Sus scrofa Beta-1,4-N-acetylgalactosaminyltransferase (B4GALNT3)

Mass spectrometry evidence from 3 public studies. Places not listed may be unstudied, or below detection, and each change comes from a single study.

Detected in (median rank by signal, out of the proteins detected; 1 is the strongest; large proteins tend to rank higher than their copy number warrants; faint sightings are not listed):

  anterior pituitary cells	#3100 of 6400 (1 study)
  pancreatic ductal organoids	#5200 of 8300 (1 study)

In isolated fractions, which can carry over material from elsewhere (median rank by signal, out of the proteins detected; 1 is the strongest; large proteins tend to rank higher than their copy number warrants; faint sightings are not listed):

  gastric parietal cells, stimulation-associated vesicles	#700 of 2400 (1 study)